**Csf2rb2 – Interleukin-3 receptor class 2 subunit beta, Mus musculus [P26954]**

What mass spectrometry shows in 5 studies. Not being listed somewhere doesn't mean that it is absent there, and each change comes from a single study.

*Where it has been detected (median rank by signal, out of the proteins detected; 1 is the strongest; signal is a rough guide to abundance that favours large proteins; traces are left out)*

- mast cells — #220 of 6600 (1 study)
- blood basophils — #1500 of 3700 (1 study)
- spinal cord macrophages — #4900 of 8400 (1 study)

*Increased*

- mouse Ba/F3 cells expressing FLT3-ITD with the insertion in the juxtamembrane domain; quizartinib (24 h) vs untreated: 2.2× (n=4)
- mouse Ba/F3 cells expressing FLT3-ITD with the insertion in the tyrosine kinase domain; quizartinib (24 h) vs untreated: 1.9× (n=4)
- membrane fraction of bone marrow cells from INR leukemic mice cultured ex vivo; methyl beta-cyclodextrin (24 h) vs vehicle: 1.7× (n=3)
- membrane fraction of bone marrow cells from INR leukemic mice co-cultured with bone marrow endothelial cells; Compound 27 Elovl1 inhibitor (7 days) vs vehicle: 1.8× (n=3)
- cultured primary mouse mast cells; IgE and IL-4 vs untreated: 1.8× (n=4)
- cultured primary mouse mast cells; IL-4 and IL-33 vs untreated: 1.8× (n=4)
- cultured primary mouse mast cells; IgE, IL-4 and IL-33 vs untreated: 1.9× (n=4)